## Small molecules in Kabuli chickpea seeds (Cicer arietinum)

Kabuli chickpeas from grocery stores were freeze-dried, ground and profiled by reverse-phase liquid chromatography–mass spectrometry in negative ion mode. Chickpeas are dry legume seeds, whose stored reserves include oligosaccharides of the raffinose family and triterpenoid saponins.

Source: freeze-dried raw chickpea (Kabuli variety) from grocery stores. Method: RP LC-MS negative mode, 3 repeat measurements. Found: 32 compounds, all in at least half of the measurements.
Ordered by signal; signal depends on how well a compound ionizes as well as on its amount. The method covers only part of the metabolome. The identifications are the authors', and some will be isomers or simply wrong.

Citric acid; Aconitic acid; Raffinose; Gentisic acid 5-glucoside; Digalactosylglycerol (tentative); Phenylacetylaspartic acid; Soyasaponin I; Pantothenic acid; Gentisic acid; 2-Methylcitric acid or Homocitric acid; Xanthosine; Oleoyl ethanolamide; Pantetheine; 6-Oxopiperidine-2-carboxylic acid; Sinapic acid; 2-Hydroxyarachidic acid (tentative); 2-Aminoadipic acid; 4-Hydroxybenzoic acid; LPG 16:0 (tentative); 2-Hydroxy-3-methylvaleric acid.
N6-Acetyllysine; LPA 18:1; LPG 18:1 (tentative); S-Adenosylhomocysteine; Ferulic acid; O-Sulfotyrosine; LPA 18:2 (tentative); 3-Hydroxyoctanoic acid; LPG 18:2 (tentative); FA 22:1; N-Acetylphenylalanine; Indolelactic acid: detected in 2 of 3.

Raffinose, a raffinose-family oligosaccharide typical of legume seeds and a cause of their flatulence effect, ranks near the top after citric and aconitic acid. Soyasaponin I, a triterpenoid saponin common to many legumes, is also detected.